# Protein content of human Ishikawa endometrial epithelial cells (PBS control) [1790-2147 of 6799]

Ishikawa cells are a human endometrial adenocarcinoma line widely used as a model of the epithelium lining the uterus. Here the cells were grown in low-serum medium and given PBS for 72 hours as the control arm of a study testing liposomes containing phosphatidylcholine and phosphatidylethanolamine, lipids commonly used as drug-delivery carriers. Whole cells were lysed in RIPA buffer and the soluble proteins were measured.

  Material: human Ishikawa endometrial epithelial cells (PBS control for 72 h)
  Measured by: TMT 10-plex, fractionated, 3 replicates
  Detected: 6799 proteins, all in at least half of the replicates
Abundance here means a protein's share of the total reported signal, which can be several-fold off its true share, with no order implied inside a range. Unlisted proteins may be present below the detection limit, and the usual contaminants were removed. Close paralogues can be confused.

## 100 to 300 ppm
  Actin, cytoplasmic 2 (ACTG1)
  Actin-related protein 10 (ACTR10)
  ATPase family gene 2 protein homolog A (AFG2A)
  Aldehyde dehydrogenase X, mitochondrial (ALDH1B1)
  Ankyrin repeat domain-containing protein 17 (ANKRD17)
  AP-3 complex subunit mu-1 (AP3M1)
  DCC-interacting protein 13-beta (APPL2)
  ADP-ribosylation factor 4 (ARF4)
  Rho guanine nucleotide exchange factor 1 (ARHGEF1)
  Ubiquitin-like modifier-activating enzyme ATG7 (ATG7)
  Protein bicaudal D homolog 2 (BICD2)
  Vesicle transport protein SEC20 (BNIP1)
  BRO1 domain-containing protein BROX (BROX)
  Protein BUD31 homolog (BUD31)
  Adenylyl cyclase-associated protein 2 (CAP2)
  Core-binding factor subunit beta (CBFB)
  Cyclin-dependent kinase 12 (CDK12)
  Cyclin-dependent kinase 4 (CDK4)
  Cap-specific mRNA (nucleoside-2'-O-)-methyltransferase 1 (CMTR1)
  CCHC-type zinc finger nucleic acid binding protein (CNBP)
  Protein canopy homolog 3 (CNPY3)
  Collagen alpha-1(II) chain (COL2A1)
  COP9 signalosome complex subunit 7a (COPS7A)
  Carboxypeptidase D (CPD)
  Casein kinase I isoform alpha (CSNK1A1)
  Cullin-4A (CUL4A)
  DEP domain-containing mTOR-interacting protein (DEPTOR)
  Disks large homolog 5 (DLG5)
  Dedicator of cytokinesis protein 7 (DOCK7)
  Elongator complex protein 1 (ELP1)
  Exocyst complex component 2 (EXOC2)
  Ferrochelatase, mitochondrial (FECH)
  Fascin (FSCN1)
  Glomulin (GLMN)
  General transcription factor IIF subunit 2 (GTF2F2)
  Very-long-chain (3R)-3-hydroxyacyl-CoA dehydratase 3 (HACD3)
  Isocitrate dehydrogenase [NAD] subunit gamma, mitochondrial (IDH3G)
  Insulin-like growth factor 2 mRNA-binding protein 2 (IGF2BP2)
  Scaffold protein ILK (ILK)
  Kinetochore-associated protein 1 (KNTC1)
  MAP kinase-activated protein kinase 2 (MAPKAPK2)
  Membrane-bound acylglycerophosphatidylinositol O-acyltransferase MBOAT7 (MBOAT7)
  Methylcrotonoyl-CoA carboxylase subunit alpha, mitochondrial (MCCC1)
  Methylcrotonoyl-CoA carboxylase beta chain, mitochondrial (MCCC2)
  Midkine (MDK)
  7SK snRNA methylphosphate capping enzyme (MEPCE)
  MAGUK p55 subfamily member 7 (MPP7)
  Large ribosomal subunit protein bL19m (MRPL19)
  Large ribosomal subunit protein bL28m (MRPL28)
  Large ribosomal subunit protein mL37 (MRPL37)
  NADH dehydrogenase [ubiquinone] 1 beta subcomplex subunit 9 (NDUFB9)
  Negative elongation factor B (NELFB)
  Cysteine desulfurase (NFS1)
  Nitric oxide synthase-interacting protein (NOSIP)
  Nucleoporin p54 (NUP54)
  Nuclear pore complex protein Nup85 (NUP85)
  Prefoldin subunit 5 (PFDN5)
  Phosphorylated adapter RNA export protein (PHAX)
  GPI-anchor transamidase component PIGT (PIGT)
  Serine/threonine-protein kinase N2 (PKN2)
  Polymerase delta-interacting protein 2 (POLDIP2)
  Palmitoyl-protein thioesterase 1 (PPT1)
  5'-AMP-activated protein kinase catalytic subunit alpha-1 (PRKAA1)
  RalA-binding protein 1 (RALBP1)
  RNA-binding protein 12B (RBM12B)
  RNA exonuclease 4 (REXO4)
  Ribosomal protein S6 kinase alpha-1 (RPS6KA1)
  RRP12-like protein (RRP12)
  RRP15-like protein (RRP15)
  RUN and FYVE domain-containing protein 1 (RUFY1)
  45 kDa calcium-binding protein (SDF4)
  Solute carrier family 12 member 4 (SLC12A4)
  Zinc transporter SLC39A7 (SLC39A7)
  U5 small nuclear ribonucleoprotein 40 kDa protein (SNRNP40)
  Sortilin (SORT1)
  Spermidine synthase (SRM)
  Tyrosine-protein kinase SYK (SYK)
  Transcription elongation factor A protein-like 4 (TCEAL4)
  Protein TFG (TFG)
  TIP41-like protein (TIPRL)
  Tropomodulin-3 (TMOD3)
  UDP-N-acetylhexosamine pyrophosphorylase-like protein 1 (UAP1L1)
  Cytochrome b-c1 complex subunit 8 (UQCRQ)
  Vasodilator-stimulated phosphoprotein (VASP)
  Vacuolar protein sorting-associated protein 45 (VPS45)
  Synaptobrevin homolog YKT6 (YKT6)
  YTH domain-containing family protein 3 (YTHDF3)
  Zinc finger protein 346 (ZNF346)

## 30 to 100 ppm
  Alanine--tRNA ligase, mitochondrial (AARS2)
  Multidrug resistance-associated protein 1 (ABCC1)
  Palmitoyl-protein thioesterase ABHD10, mitochondrial (ABHD10)
  Acetyl-coenzyme A synthetase, cytoplasmic (ACSS2)
  Proteasomal ubiquitin receptor ADRM1 (ADRM1)
  Adenylosuccinate synthetase isozyme 2 (ADSS2)
  Arf-GAP domain and FG repeat-containing protein 1 (AGFG1)
  Acylglycerol kinase, mitochondrial (AGK)
  AH receptor-interacting protein (AIP)
  Delta-1-pyrroline-5-carboxylate dehydrogenase, mitochondrial (ALDH4A1)
  Alpha-1,3/1,6-mannosyltransferase ALG2 (ALG2)
  Ankyrin-3 (ANK3)
  MICOS complex subunit MIC27 (APOOL)
  DCC-interacting protein 13-alpha (APPL1)
  Rho GTPase-activating protein 35 (ARHGAP35)
  Rho guanine nucleotide exchange factor 2 (ARHGEF2)
  ADP-ribosylation factor-like protein 3 (ARL3)
  Actin-related protein 2/3 complex subunit 3 (ARPC3)
  Endoplasmic reticulum transmembrane helix translocase (ATP13A1)
  V-type proton ATPase subunit S1 (ATP6AP1)
  V-type proton ATPase 116 kDa subunit a 1 (ATP6V0A1)
  V-type proton ATPase subunit d 1 (ATP6V0D1)
  Apoptosis regulator BAX (BAX)
  Myc box-dependent-interacting protein 1 (BIN1)
  Ribosome biogenesis protein BOP1 (BOP1)
  Bromodomain-containing protein 3 (BRD3)
  UPF0461 protein C5orf24 (C5orf24)
  Calpain-2 catalytic subunit (CAPN2)
  Histone-arginine methyltransferase CARM1 (CARM1)
  Coiled-coil domain-containing protein 22 (CCDC22)
  Coiled-coil domain-containing protein 93 (CCDC93)
  Membrane cofactor protein (CD46)
  Serine/threonine-protein kinase MRCK alpha (CDC42BPA)
  Serine/threonine-protein kinase MRCK gamma (CDC42BPG)
  CDP-diacylglycerol--inositol 3-phosphatidyltransferase (CDIPT)
  CCAAT/enhancer-binding protein beta (CEBPB)
  CCAAT/enhancer-binding protein zeta (CEBPZ)
  Centrin-2 (CETN2)
  Coiled-coil-helix-coiled-coil-helix domain-containing protein 2 (CHCHD2)
  Chitinase domain-containing protein 1 (CHID1)
  Charged multivesicular body protein 2b (CHMP2B)
  Charged multivesicular body protein 3 (CHMP3)
  CLIP-associating protein 1 (CLASP1)
  Calmegin (CLGN)
  Conserved oligomeric Golgi complex subunit 1 (COG1)
  Conserved oligomeric Golgi complex subunit 2 (COG2)
  Oxygen-dependent coproporphyrinogen-III oxidase, mitochondrial (CPOX)
  Cleavage and polyadenylation specificity factor subunit 1 (CPSF1)
  Cleavage and polyadenylation specificity factor subunit 3 (CPSF3)
  Crooked neck-like protein 1 (CRNKL1)
  Cleavage stimulation factor subunit 1 (CSTF1)
  Cytochrome c1, heme protein, mitochondrial (CYC1)
  Dystroglycan 1 (DAG1)
  DDB1- and CUL4-associated factor 7 (DCAF7)
  N(G),N(G)-dimethylarginine dimethylaminohydrolase 1 (DDAH1)
  Protein DDI1 homolog 2 (DDI2)
  DDRGK domain-containing protein 1 (DDRGK1)
  Probable ATP-dependent RNA helicase DDX20 (DDX20)
  Probable ATP-dependent RNA helicase DDX41 (DDX41)
  DNA fragmentation factor subunit alpha (DFFA)
  Dihydrofolate reductase (DHFR)
  ATP-dependent DNA/RNA helicase DHX36 (DHX36)
  Dynein axonemal assembly factor 5 (DNAAF5)
  Mitochondrial import inner membrane translocase subunit TIM14 (DNAJC19)
  Deoxynucleotidyltransferase terminal-interacting protein 2 (DNTTIP2)
  Dolichol-phosphate mannosyltransferase subunit 1 (DPM1)
  Dr1-associated corepressor (DRAP1)
  Developmentally-regulated GTP-binding protein 2 (DRG2)
  Cytoplasmic dynein 1 light intermediate chain 1 (DYNC1LI1)
  Probable rRNA-processing protein EBP2 (EBNA1BP2)
  Eukaryotic translation elongation factor 1 epsilon-1 (EEF1E1)
  Translation initiation factor eIF2B subunit beta (EIF2B2)
  Translation initiation factor eIF2B subunit gamma (EIF2B3)
  Translation initiation factor eIF2B subunit delta (EIF2B4)
  Eukaryotic translation initiation factor 3 subunit K (EIF3K)
  Eukaryotic translation initiation factor 4E (EIF4E)
  Alpha-endosulfine (ENSA)
  Receptor tyrosine-protein kinase erbB-2 (ERBB2)
  Electron transfer flavoprotein-ubiquinone oxidoreductase, mitochondrial (ETFDH)
  RNA-binding protein EWS (EWSR1)
  Exosome complex component CSL4 (EXOSC1)
  Junctional adhesion molecule A (F11R)
  Fatty acid-binding protein 5 (FABP5)
  Oxaloacetate tautomerase FAHD1, mitochondrial (FAHD1)
  Protein FAM98A (FAM98A)
  Flotillin-2 (FLOT2)
  Large ribosomal subunit protein mL64 (GADD45GIP1)
  N-acetylgalactosaminyltransferase 7 (GALNT7)
  H/ACA ribonucleoprotein complex subunit 1 (GAR1)
  Transcriptional repressor p66-beta (GATAD2B)
  ARF GTPase-activating protein GIT1 (GIT1)
  Beta-galactosidase (GLB1)
  Mannose-1-phosphate guanylyltransferase catalytic subunit beta (GMPPB)
  GMP reductase 2 (GMPR2)
  Guanine nucleotide-binding protein-like 3 (GNL3)
  Golgi reassembly-stacking protein 2 (GORASP2)
  Growth factor receptor-bound protein 2 (GRB2)
  Progranulin (GRN)
  General transcription factor 3C polypeptide 2 (GTF3C2)
  Hydroxyacylglutathione hydrolase, mitochondrial (HAGH)
  Haloacid dehalogenase-like hydrolase domain-containing protein 2 (HDHD2)
  HEAT repeat-containing protein 3 (HEATR3)
  Heme-binding protein 1 (HEBP1)
  Huntingtin-interacting protein 1-related protein (HIP1R)
  Heterogeneous nuclear ribonucleoprotein C-like 1 (HNRNPCL1)
  Alpha-internexin (INA)
  Integrator complex subunit 13 (INTS13)
  Importin-4 (IPO4)
  Importin-8 (IPO8)
  Ras GTPase-activating-like protein IQGAP2 (IQGAP2)
  Intersectin-2 (ITSN2)
  Kinesin-like protein KIF13B (KIF13B)
  Kinesin-like protein KIF15 (KIF15)
  Kinesin-like protein KIF2C (KIF2C)
  Kinesin-like protein KIF3B (KIF3B)
  KIF-binding protein (KIFBP)
  Kinesin light chain 2 (KLC2)
  Importin subunit alpha-5 (KPNA1)
  Importin subunit alpha-4 (KPNA3)
  Importin subunit alpha-7 (KPNA6)
  Leucine carboxyl methyltransferase 1 (LCMT1)
  Low-density lipoprotein receptor (LDLR)
  RNA polymerase-associated protein LEO1 (LEO1)
  LIM and senescent cell antigen-like-containing domain protein 1 (LIMS1)
  Lethal(2) giant larvae protein homolog 1 (LLGL1)
  Endoplasmic reticulum junction formation protein lunapark (LNPK)
  Large subunit GTPase 1 homolog (LSG1)
  Protein LSM12 (LSM12)
  Protein LSM14 homolog B (LSM14B)
  Leucine zipper protein 1 (LUZP1)
  Microtubule-associated protein tau (MAPT)
  Serine/threonine-protein kinase MARK2 (MARK2)
  Mini-chromosome maintenance complex-binding protein (MCMBP)
  NADP-dependent malic enzyme (ME1)
  Meiosis-specific coiled-coil domain-containing protein MEIOC (MEIOC)
  Mortality factor 4-like protein 2 (MORF4L2)
  Myosin phosphatase Rho-interacting protein (MPRIP)
  Double-strand break repair protein MRE11 (MRE11)
  Methylthioribose-1-phosphate isomerase (MRI1)
  Large ribosomal subunit protein uL13m (MRPL13)
  Large ribosomal subunit protein uL24m (MRPL24)
  Small ribosomal subunit protein mS27 (MRPS27)
  Small ribosomal subunit protein bS1m (MRPS28)
  mRNA turnover protein 4 homolog (MRTO4)
  Mitochondrial carrier homolog 2 (MTCH2)
  Unconventional myosin-IXb (MYO9B)
  NADH dehydrogenase [ubiquinone] 1 alpha subcomplex subunit 6 (NDUFA6)
  NADH dehydrogenase [ubiquinone] 1 alpha subcomplex subunit 7 (NDUFA7)
  NADH dehydrogenase [ubiquinone] 1 alpha subcomplex subunit 9, mitochondrial (NDUFA9)
  NADH dehydrogenase [ubiquinone] 1 beta subcomplex subunit 3 (NDUFB3)
  Ubiquitin-like protein NEDD8 (NEDD8)
  Nucleolar complex protein 3 homolog (NOC3L)
  Nucleolar protein 6 (NOL6)
  NPC intracellular cholesterol transporter 2 (NPC2)
  Neuroplastin (NPTN)
  Nuclear receptor subfamily 2 group F member 6 (NR2F6)
  Nardilysin (NRDC)
  Histone-lysine N-methyltransferase NSD2 (NSD2)
  Cytosolic purine 5'-nucleotidase (NT5C2)
  Nucleobindin-1 (NUCB1)
  Nucleoporin Nup37 (NUP37)
  Nucleoporin p58/p45 (NUP58)
  Nucleolar and spindle-associated protein 1 (NUSAP1)
  Occludin (OCLN)
  Platelet-activating factor acetylhydrolase IB subunit alpha1 (PAFAH1B3)
  Lymphokine-activated killer T-cell-originated protein kinase (PBK)
  Pre-B-cell leukemia transcription factor-interacting protein 1 (PBXIP1)
  Programmed cell death protein 10 (PDCD10)
  Programmed cell death protein 4 (PDCD4)
  2',5'-phosphodiesterase 12 (PDE12)
  3-phosphoinositide-dependent protein kinase 1 (PDPK1)
  Astrocytic phosphoprotein PEA-15 (PEA15)
  PHD finger protein 10 (PHF10)
  PH-interacting protein (PHIP)
  Phosphatidylinositol-binding clathrin assembly protein (PICALM)
  Peptidyl-prolyl cis-trans isomerase NIMA-interacting 4 (PIN4)
  Pirin (PIR)
  Cytosolic phospholipase A2 (PLA2G4A)
  Pleiotropic regulator 1 (PLRG1)
  Phosphomevalonate kinase (PMVK)
  Ribonucleases P/MRP protein subunit POP1 (POP1)
  Protein phosphatase methylesterase 1 (PPME1)
  Protein kinase C iota type (PRKCI)
  Phosphoribosyl pyrophosphate synthase-associated protein 1 (PRPSAP1)
  Proteasome subunit alpha type-5 (PSMA5)
  Proteasome subunit beta type-6 (PSMB6)
  Proteasome assembly chaperone 2 (PSMG2)
  Polypyrimidine tract-binding protein 3 (PTBP3)
  Protein tyrosine phosphatase type IVA 1 (PTP4A1)
  Tyrosine-protein phosphatase non-receptor type 23 (PTPN23)
  Transcriptional regulator QRICH1 (QRICH1)
  Ras-related protein Rab-18 (RAB18)
  Ribonucleoprotein PTB-binding 1 (RAVER1)
  DNA endonuclease RBBP8 (RBBP8)
  RNA-binding protein 28 (RBM28)
  RNA-binding protein 8A (RBM8A)
  Replication factor C subunit 5 (RFC5)
  Rho-related GTP-binding protein RhoC (RHOC)
  Chaperone Ric-8A (RIC8A)
  RNA-binding protein with serine-rich domain 1 (RNPS1)
  Protein XRP2 (RP2)
  Ribonuclease P protein subunit p40 (RPP40)
  Ribonucleoside-diphosphate reductase subunit M2 (RRM2)
  Ribosomal RNA processing protein 1 homolog B (RRP1B)
  RNA 3'-terminal phosphate cyclase (RTCA)
  Lysosome membrane protein 2 (SCARB2)
  SCY1-like protein 2 (SCYL2)
  Stromal cell-derived factor 2-like protein 1 (SDF2L1)
  Nucleoporin SEH1 (SEH1L)
  Actin-histidine N-methyltransferase (SETD3)
  Endophilin-B1 (SH3GLB1)
  Mitochondrial dicarboxylate carrier (SLC25A10)
  Solute carrier family 2, facilitated glucose transporter member 1 (SLC2A1)
  Sodium-coupled neutral amino acid symporter 2 (SLC38A2)
  Choline transporter-like protein 2 (SLC44A2)
  Kanadaptin (SLC4A1AP)
  Cystine/glutamate transporter (SLC7A11)
  SWI/SNF-related matrix-associated actin-dependent regulator of chromatin subfamily D member 1 (SMARCD1)
  Survival of motor neuron-related-splicing factor 30 (SMNDC1)
  Spermine synthase (SMS)
  U2 small nuclear ribonucleoprotein B'' (SNRPB2)
  Sorting nexin-12 (SNX12)
  Serine racemase (SRR)
  Serine/arginine-rich splicing factor 10 (SRSF10)
  Translocon-associated protein subunit delta (SSR4)
  Syntaxin-7 (STX7)
  Surfeit locus protein 4 (SURF4)
  Synaptogyrin-2 (SYNGR2)
  Transforming acidic coiled-coil-containing protein 1 (TACC1)
  Tubulin-specific chaperone E (TBCE)
  FAST kinase domain-containing protein 4 (TBRG4)
  THO complex subunit 1 (THOC1)
  Translation machinery-associated protein 16 (TMA16)
  Transmembrane emp24 domain-containing protein 4 (TMED4)
  Putative divalent cation/proton antiporter TMEM165 (TMEM165)
  Transmembrane protein 214 (TMEM214)
  Thiol S-methyltransferase TMT1B (TMT1B)
  Targeting protein for Xklp2 (TPX2)
  Transformation/transcription domain-associated protein (TRRAP)
  Tubulin beta-4B chain (TUBB4B)
  Tubulin gamma-1 chain (TUBG1)
  Thioredoxin-like protein 1 (TXNL1)
  Ubiquitin-conjugating enzyme E2 Z (UBE2Z)
  Ubiquitin conjugation factor E4 A (UBE4A)
  UBX domain-containing protein 1 (UBXN1)
  UBX domain-containing protein 7 (UBXN7)
  Protein unc-119 homolog B (UNC119B)
  Ubiquitin carboxyl-terminal hydrolase 10 (USP10)
  Ubiquitin carboxyl-terminal hydrolase 8 (USP8)
  Protein VAC14 homolog (VAC14)
  Vesicle-associated membrane protein 7 (VAMP7)
  Vesicle-associated membrane protein 8 (VAMP8)
  Vasorin (VASN)
  Vacuolar protein sorting-associated protein 53 homolog (VPS53)
  Vacuolar protein sorting-associated protein 72 homolog (VPS72)
  WD repeat-containing protein 11 (WDR11)
  WD repeat-containing protein 26 (WDR26)
  WD repeat-containing protein 70 (WDR70)
  WAS/WASL-interacting protein family member 2 (WIPF2)
  Pre-mRNA-splicing factor SYF1 (XAB2)
  Exportin-T (XPOT)
  Zinc finger CCCH domain-containing protein 18 (ZC3H18)
  Zinc finger CCHC domain-containing protein 8 (ZCCHC8)
  Palmitoyltransferase ZDHHC5 (ZDHHC5)
  Zinc finger MYM-type protein 3 (ZMYM3)
  MYND-type zinc finger-containing chromatin reader ZMYND8 (ZMYND8)
  Zinc finger protein 24 (ZNF24)
  DBIRD complex subunit ZNF326 (ZNF326)
  Zinc finger protein 512B (ZNF512B)
  Cytoplasmic 60S subunit biogenesis factor ZNF622 (ZNF622)